== LOC_Os03g32170 (Os03g0436400 protein), Oryza sativa ==

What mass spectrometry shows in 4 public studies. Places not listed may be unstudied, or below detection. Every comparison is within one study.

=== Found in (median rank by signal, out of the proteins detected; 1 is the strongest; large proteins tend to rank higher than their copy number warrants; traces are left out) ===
• leaf (Oryza sativa with Magnaporthe oryzae) [no. 720 of 2300 (1 study)]
• leaf [no. 970 of 2900 (3 studies, 970 to 2400)]
• shoot [no. 1200 of 4300 (1 study)]
• shoot (Oryza sativa with Rhizoctonia solani) [no. 1200 of 4300 (1 study)]